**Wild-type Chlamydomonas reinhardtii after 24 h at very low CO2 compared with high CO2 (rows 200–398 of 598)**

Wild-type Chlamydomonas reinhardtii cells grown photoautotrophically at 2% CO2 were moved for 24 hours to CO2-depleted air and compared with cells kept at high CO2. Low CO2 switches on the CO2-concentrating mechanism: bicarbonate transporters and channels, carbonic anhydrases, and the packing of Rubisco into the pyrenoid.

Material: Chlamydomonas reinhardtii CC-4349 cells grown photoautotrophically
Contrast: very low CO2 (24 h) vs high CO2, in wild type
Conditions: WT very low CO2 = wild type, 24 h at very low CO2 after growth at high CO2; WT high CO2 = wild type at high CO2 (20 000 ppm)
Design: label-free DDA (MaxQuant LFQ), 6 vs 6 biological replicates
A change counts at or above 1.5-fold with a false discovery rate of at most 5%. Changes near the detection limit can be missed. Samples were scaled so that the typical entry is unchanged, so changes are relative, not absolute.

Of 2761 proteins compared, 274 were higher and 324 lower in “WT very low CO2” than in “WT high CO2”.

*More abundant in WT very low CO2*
CHLRE_02g143650v5, Uncharacterized protein  2.1-fold, 6/6 agree
CHLRE_17g699000v5, Phosphate acetyltransferase  2.1-fold, 6/6 agree
CHLRE_03g144847v5, Pyruvate kinase  2.1-fold, 6/6 agree
CHLRE_17g705500v5, Pherophorin domain-containing protein  2.1-fold, 6/6 agree
CHLRE_08g358552v5, Uncharacterized protein  2.1-fold, 3/3 agree
CHLRE_16g662600v5, Uncharacterized protein  2.1-fold, 6/6 agree
CHLRE_03g171950v5, phosphoenolpyruvate carboxylase  2.1-fold, 6/6 agree
CHLRE_12g521750v5, Nucleoporin Nup133/Nup155-like N-terminal domain-containing protein  2.1-fold, 6/6 agree
CHLRE_11g467350v5, Acyl-coenzyme A oxidase  2.1-fold, 6/6 agree
CHLRE_08g383550v5, U-box domain-containing protein  2.1-fold, 3/3 agree
CHLRE_06g295400v5, Mitochondrial carrier protein  2.1-fold, 6/6 agree
CHLRE_02g075150v5, DNA-directed RNA polymerase subunit beta  2-fold, 6/6 agree
CHLRE_06g295450v5, Uncharacterized protein  2-fold, 6/6 agree
CHLRE_16g687350v5, Acyl-coenzyme A oxidase  2-fold, 6/6 agree
CHLRE_17g725550v5, glucose-6-phosphate dehydrogenase (NADP(+))  2-fold, 3/3 agree
CHLRE_01g038850v5, Uncharacterized protein  2-fold, 6/6 agree
CHLRE_16g682100v5, Ketoreductase domain-containing protein  2-fold, 6/6 agree
CHLRE_09g387726v5, Aspartate aminotransferase  2-fold, 6/6 agree
CHLRE_03g165700v5, pyruvate decarboxylase  2-fold, 6/6 agree
CHLRE_04g221550v5, Uncharacterized protein  2-fold, 6/6 agree
CHLRE_05g242858v5, Uncharacterized protein  2-fold, 6/6 agree
Cre03.g800413_4532.1.p  2-fold, 2/2 agree
CHLRE_16g678851v5, PsbP C-terminal domain-containing protein  2-fold, 6/6 agree
CHLRE_19g750847v5, Band 7 domain-containing protein  2-fold, 6/6 agree
CHLRE_16g695100v5, Acyl-CoA oxidase  1.9-fold, 6/6 agree
CHLRE_05g247400v5, Rhodanese domain-containing protein  1.9-fold, 3/3 agree
CHLRE_03g166050v5, Uncharacterized protein  1.9-fold, 6/6 agree
CHLRE_12g554953v5, Electron transfer flavoprotein subunit beta  1.9-fold, 3/3 agree
CHLRE_03g154950v5, Uncharacterized protein  1.9-fold, 6/6 agree
CHLRE_12g498500v5, PDZ domain-containing protein  1.9-fold, 6/6 agree
CHLRE_09g394350v5, Uncharacterized protein  1.9-fold, 6/6 agree
Cre10.g452800_4532.1.p  1.9-fold, 6/6 agree
CHLRE_12g508250v5, USP domain-containing protein  1.9-fold, 6/6 agree
CHLRE_12g541600v5, Ysc84 actin-binding domain-containing protein  1.9-fold, 3/3 agree
CHLRE_08g358950v5, MICOS complex subunit MIC60  1.9-fold, 6/6 agree
CHLRE_17g725750v5, TROVE domain-containing protein  1.9-fold, 5/6 agree
CHLRE_03g180800v5, Histone deacetylase interacting domain-containing protein  1.9-fold, 6/6 agree
CHLRE_10g421700v5, Glycerol-3-phosphate dehydrogenase [NAD(+)]  1.9-fold, 6/6 agree
CHLRE_02g080350v5, Ubiquitin carboxyl-terminal hydrolase  1.9-fold, 6/6 agree
CHLRE_16g684650v5, Uncharacterized protein  1.9-fold, 6/6 agree
CHLRE_01g022650v5, Beta-ureidopropionase  1.9-fold, 5/6 agree
CHLRE_16g691800v5, Flavodoxin-like domain-containing protein  1.9-fold, 6/6 agree
CHLRE_16g684750v5, NADP-dependent oxidoreductase domain-containing protein  1.9-fold, 6/6 agree
CHLRE_15g637761v5, ABC transporter domain-containing protein  1.9-fold, 6/6 agree
CHLRE_04g228350v5, Dihydrolipoamide acetyltransferase component of pyruvate dehydrogenase complex  1.9-fold, 3/3 agree
CHLRE_10g452350v5, Uncharacterized protein  1.9-fold, 5/6 agree
CHLRE_16g680454v5, Uncharacterized protein  1.9-fold, 5/6 agree
CHLRE_07g345500v5, Uncharacterized protein  1.9-fold, 6/6 agree
CHLRE_10g456750v5, GST N-terminal domain-containing protein  1.9-fold, 4/4 agree
CHLRE_08g361850v5, Uncharacterized protein  1.9-fold, 6/6 agree
CHLRE_05g241650v5, acylaminoacyl-peptidase  1.9-fold, 5/5 agree
CHLRE_12g507700v5, THO complex subunit 2  1.9-fold, 6/6 agree
CHLRE_08g363874v5, Alpha-glucan water dikinase phosphohistidine-like domain-containing protein  1.9-fold, 6/6 agree
CHLRE_03g191900v5, Ubiquitin-like domain-containing protein  1.8-fold, 3/3 agree
CHLRE_02g095600v5, Uncharacterized protein  1.8-fold, 6/6 agree
CHLRE_02g143667v5, Plastid lipid-associated protein/fibrillin conserved domain-containing protein  1.8-fold, 3/3 agree
CHLRE_16g683437v5, ELYS-like domain-containing protein  1.8-fold, 4/4 agree
CHLRE_03g144707v5, phosphoglucomutase (alpha-D-glucose-1,6-bisphosphate-dependent)  1.8-fold, 4/4 agree
CHLRE_05g245550v5, 1-phosphatidylinositol 4-kinase  1.8-fold, 6/6 agree
CHLRE_09g394547v5, CBM20 domain-containing protein  1.8-fold, 6/6 agree
CHLRE_03g156250v5, Ysc84 actin-binding domain-containing protein  1.8-fold, 5/6 agree
CHLRE_17g743897v5, thioredoxin-dependent peroxiredoxin  1.8-fold, 6/6 agree
CHLRE_01g053000v5, Glycerol-3-phosphate dehydrogenase [NAD(+)]  1.8-fold, 6/6 agree
CHLRE_12g500150v5, Aldehyde dehydrogenase domain-containing protein  1.8-fold, 6/6 agree
CHLRE_03g189300v5, Plastid lipid-associated protein/fibrillin conserved domain-containing protein  1.8-fold, 5/6 agree
CHLRE_16g696000v5, Uncharacterized protein  1.8-fold, 6/6 agree
CHLRE_09g390319v5, SEC7 domain-containing protein  1.8-fold, 6/6 agree
CHLRE_10g428050v5, Uncharacterized protein  1.8-fold, 6/6 agree
CHLRE_16g689647v5, Argonaute-like protein  1.8-fold, 6/6 agree
CHLRE_06g257450v5, V-type proton ATPase proteolipid subunit  1.8-fold, 3/3 agree
CHLRE_12g508500v5, Peptidase M20 dimerisation domain-containing protein  1.8-fold, 6/6 agree
CHLRE_01g054500v5, NAD(P) transhydrogenase, mitochondrial  1.8-fold, 6/6 agree
CHLRE_01g022500v5, Uncharacterized protein  1.8-fold, 5/5 agree
Cre06.g800703_4532.1.p  1.8-fold, 6/6 agree
CHLRE_03g206750v5, Uncharacterized protein  1.8-fold, 6/6 agree
CHLRE_06g259600v5, Uncharacterized protein  1.8-fold, 6/6 agree
CHLRE_11g476650v5, pullulanase  1.8-fold, 6/6 agree
CHLRE_13g587500v5, Amine oxidase domain-containing protein  1.8-fold, 6/6 agree
CHLRE_16g694208v5, PHD-type domain-containing protein  1.7-fold, 6/6 agree
CHLRE_10g425700v5, Uncharacterized protein  1.7-fold, 6/6 agree
CHLRE_03g201400v5, PPM-type phosphatase domain-containing protein  1.7-fold, 6/6 agree
CHLRE_08g384200v5, GB1/RHD3-type G domain-containing protein  1.7-fold, 6/6 agree
CHLRE_08g375200v5, EF-hand domain-containing protein  1.7-fold, 6/6 agree
CHLRE_03g202950v5, Calmodulin  1.7-fold, 6/6 agree
CHLRE_17g746597v5, Carboxypeptidase  1.7-fold, 6/6 agree
CHLRE_13g589450v5, VWFA domain-containing protein  1.7-fold, 6/6 agree
CHLRE_08g384000v5, Cytochrome P450  1.7-fold, 6/6 agree
CHLRE_05g241950v5, Uncharacterized protein  1.7-fold, 6/6 agree
Cre12.g533000_4532.1.p  1.7-fold, 6/6 agree
CHLRE_02g146250v5, cysteine desulfurase  1.7-fold, 5/6 agree
CHLRE_02g077850v5, Uncharacterized protein  1.7-fold, 5/6 agree
CHLRE_03g143947v5, SnoaL-like domain-containing protein  1.7-fold, 2/2 agree
CHLRE_11g467597v5, ABC transporter domain-containing protein  1.7-fold, 5/6 agree
CHLRE_12g507400v5, Long-chain-fatty-acid--CoA ligase  1.7-fold, 6/6 agree
CHLRE_03g158500v5, Protein kinase domain-containing protein  1.7-fold, 6/6 agree
CHLRE_01g028101v5, Uncharacterized protein  1.7-fold, 6/6 agree
CHLRE_13g607500v5, SAP domain-containing protein  1.7-fold, 4/4 agree
CHLRE_02g143567v5, Uncharacterized protein  1.7-fold, 6/6 agree
CHLRE_01g024950v5, Uncharacterized protein  1.7-fold, 6/6 agree

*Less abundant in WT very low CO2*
CHLRE_12g529400v5, 40S ribosomal protein S27  2.1-fold, 6/6 agree
CHLRE_13g602350v5, indole-3-glycerol-phosphate synthase  2.1-fold, 6/6 agree
CHLRE_16g673617v5, Prokaryotic-type class I peptide chain release factors domain-containing protein  2.1-fold, 6/6 agree
CreCp.g802279_4532.1.p  2.1-fold, 5/5 agree
CreCp.g802331_4532.1.p  2.1-fold, 6/6 agree
CHLRE_12g504200v5, Uncharacterized protein  2.1-fold, 5/5 agree
PRKA, Phosphoribulokinase, chloroplastic  2.1-fold, 6/6 agree
GBLP, Small ribosomal subunit protein RACK1  2.1-fold, 6/6 agree
CHLRE_01g004500v5, Aconitase/3-isopropylmalate dehydratase large subunit alpha/beta/alpha domain-containing protein  2.1-fold, 6/6 agree
CHLRE_11g467400v5, Uncharacterized protein  2.1-fold, 6/6 agree
CHLRE_11g467527v5, sterol 22-desaturase  2.1-fold, 3/3 agree
CHLRE_10g439350v5, Uncharacterized protein  2-fold, 2/2 agree
CHLRE_08g360900v5, Uncharacterized protein  2-fold, 6/6 agree
Cre03.g176833_4532.1.p  2-fold, 4/4 agree
CreCp.g802277_4532.1.p  2-fold, 6/6 agree
CreCp.g802300_4532.1.p  2-fold, 6/6 agree
Cre06.g252650_4532.1.p  2-fold, 6/6 agree
CHLRE_12g520600v5, Uncharacterized protein  2-fold, 4/4 agree
CHLRE_16g661350v5, Rubisco LSMT substrate-binding domain-containing protein  2-fold, 6/6 agree
CHLRE_10g452450v5, Uncharacterized protein  2-fold, 6/6 agree
CHLRE_17g727700v5, RNA helicase  2-fold, 6/6 agree
CHLRE_12g528750v5, Uncharacterized protein  2-fold, 6/6 agree
CHLRE_09g396213v5, Uncharacterized protein  2-fold, 6/6 agree
CHLRE_12g528700v5, Uncharacterized protein  2-fold, 6/6 agree
CHLRE_01g049000v5, 4a-hydroxytetrahydrobiopterin dehydratase  2-fold, 6/6 agree
CreCp.g802303_4532.1.p  2-fold, 6/6 agree
Cre11.g801318_4532.1.p  2-fold, 6/6 agree
CHLRE_17g721500v5, Starch synthase, chloroplastic/amyloplastic  1.9-fold, 6/6 agree
CHLRE_07g325746v5, 60S ribosomal protein L38  1.9-fold, 5/6 agree
CHLRE_17g708100v5, Hypoxanthine phosphoribosyltransferase  1.9-fold, 2/2 agree
CHLRE_13g581650v5, Uncharacterized protein  1.9-fold, 6/6 agree
CHLRE_01g005850v5, Corrinoid adenosyltransferase MMAB  1.9-fold, 6/6 agree
CreCp.g802321_4532.1.p  1.9-fold, 6/6 agree
CHLRE_01g027000v5, Uncharacterized protein  1.9-fold, 6/6 agree
CreCp.g802304_4532.1.p  1.9-fold, 6/6 agree
CHLRE_16g683081v5, YchJ-like middle NTF2-like domain-containing protein  1.9-fold, 5/5 agree
CHLRE_11g467578v5, Ribosomal eL28/Mak16 domain-containing protein  1.9-fold, 6/6 agree
CHLRE_05g237450v5, Sigma 54 modulation/S30EA ribosomal protein C-terminal domain-containing protein  1.9-fold, 6/6 agree
CHLRE_01g050100v5, diaminopimelate decarboxylase  1.9-fold, 6/6 agree
CHLRE_01g045902v5, MIP18 family-like domain-containing protein  1.9-fold, 4/4 agree
CHLRE_09g388200v5, Uncharacterized protein  1.9-fold, 6/6 agree
Cre16.g801920_4532.1.p  1.9-fold, 6/6 agree
CHLRE_03g173000v5, Uncharacterized protein  1.9-fold, 4/4 agree
CHLRE_36g759747v5, Uncharacterized protein  1.9-fold, 6/6 agree
CreCp.g802283_4532.1.p  1.9-fold, 6/6 agree
CHLRE_12g512600v5, Large ribosomal subunit protein uL15/eL18 domain-containing protein  1.9-fold, 6/6 agree
CHLRE_06g295700v5, DNA replication licensing factor MCM3  1.9-fold, 3/3 agree
CHLRE_03g161400v5, Tryptophan synthase  1.9-fold, 5/5 agree
CHLRE_02g106600v5, Small ribosomal subunit protein eS19  1.9-fold, 6/6 agree
CHLRE_09g391097v5, Large ribosomal subunit protein eL24-related N-terminal domain-containing protein  1.9-fold, 6/6 agree
CHLRE_12g493950v5, Uncharacterized protein  1.9-fold, 6/6 agree
CHLRE_10g420750v5, Ribosomal protein eL8/eL30/eS12/Gadd45 domain-containing protein  1.9-fold, 6/6 agree
CHLRE_01g047750v5, 60S ribosomal protein L18a  1.9-fold, 6/6 agree
CHLRE_14g617450v5, Uncharacterized protein  1.9-fold, 6/6 agree
CHLRE_12g515850v5, DNA sliding clamp PCNA  1.9-fold, 6/6 agree
ERY2, Large ribosomal subunit protein uL22c  1.8-fold, 3/3 agree
CHLRE_12g490350v5, 4-hydroxy-3-methylbut-2-en-1-yl diphosphate synthase (ferredoxin), chloroplastic  1.8-fold, 6/6 agree
CHLRE_09g411100v5, Plectin/eS10 N-terminal domain-containing protein  1.8-fold, 6/6 agree
CHLRE_06g250902v5, methionine synthase  1.8-fold, 6/6 agree
CreCp.g802297_4532.1.p  1.8-fold, 6/6 agree
CHLRE_03g171100v5, Uncharacterized protein  1.8-fold, 6/6 agree
CHLRE_12g511900v5, Ribulose-phosphate 3-epimerase  1.8-fold, 6/6 agree
CHLRE_08g378000v5, DFDF domain-containing protein  1.8-fold, 4/4 agree
CHLRE_10g459500v5, Nucleolar GTP-binding protein 1  1.8-fold, 6/6 agree
CHLRE_02g081050v5, Flagellar associated protein  1.8-fold, 6/6 agree
CHLRE_01g014000v5, Uncharacterized protein  1.8-fold, 5/5 agree
CHLRE_12g494450v5, 30S ribosomal protein S16, chloroplastic  1.8-fold, 5/6 agree
CHLRE_15g635600v5, NAC-A/B domain-containing protein  1.8-fold, 6/6 agree
CHLRE_02g073200v5, Threonine dehydratase  1.8-fold, 6/6 agree
CHLRE_06g293950v5, Serine hydroxymethyltransferase  1.8-fold, 6/6 agree
CHLRE_12g500500v5, Methyltransferase  1.8-fold, 6/6 agree
CHLRE_12g520500v5, 60S acidic ribosomal protein P0  1.8-fold, 6/6 agree
CHLRE_02g086600v5, Uncharacterized protein  1.8-fold, 5/5 agree
CHLRE_13g602650v5, Rhodanese domain-containing protein  1.8-fold, 2/2 agree
CHLRE_16g682300v5, 40S ribosomal protein S26  1.8-fold, 6/6 agree
CHLRE_17g701650v5, 60S ribosomal protein L27  1.8-fold, 6/6 agree
CHLRE_10g429150v5, anthranilate phosphoribosyltransferase  1.8-fold, 2/2 agree
CHLRE_06g259850v5, Uncharacterized protein  1.8-fold, 6/6 agree
CHLRE_03g172850v5, Cysteine synthase  1.8-fold, 5/5 agree
CHLRE_03g207700v5, Uncharacterized protein  1.8-fold, 6/6 agree
CHLRE_08g382500v5, 40S ribosomal protein S25  1.8-fold, 6/6 agree
CHLRE_12g549852v5, Uncharacterized protein  1.8-fold, 6/6 agree
CHLRE_03g145207v5, Uncharacterized protein  1.8-fold, 2/2 agree
CHLRE_02g097550v5, Transcriptional regulatory protein  1.8-fold, 6/6 agree
CHLRE_12g494750v5, Uncharacterized protein  1.8-fold, 6/6 agree
CHLRE_04g211800v5, Uncharacterized protein  1.8-fold, 6/6 agree
Cre09.g394750_4532.2.p  1.8-fold, 6/6 agree
CHLRE_07g357850v5, Large ribosomal subunit protein eL22  1.8-fold, 6/6 agree
CHLRE_07g339150v5, Uncharacterized protein  1.8-fold, 6/6 agree
CHLRE_18g748397v5, Uncharacterized protein  1.8-fold, 3/3 agree
CHLRE_01g040000v5, Uncharacterized protein  1.7-fold, 6/6 agree
CHLRE_02g079600v5, phenylalanine--tRNA ligase  1.7-fold, 6/6 agree
CreCp.g802288_4532.1.p  1.7-fold, 5/6 agree
CHLRE_03g165000v5, Translation factor GUF1 homolog, chloroplastic  1.7-fold, 6/6 agree
CHLRE_16g688050v5, Uncharacterized protein  1.7-fold, 6/6 agree
CHLRE_03g203850v5, sulfate adenylyltransferase  1.7-fold, 6/6 agree
Cre02.g113400_4532.1.p  1.7-fold, 3/3 agree
CHLRE_06g272850v5, Uncharacterized protein  1.7-fold, 6/6 agree
CHLRE_12g532550v5, 60S ribosomal protein L13a  1.7-fold, 6/6 agree
CHLRE_06g272800v5, 40S ribosomal protein S8  1.7-fold, 6/6 agree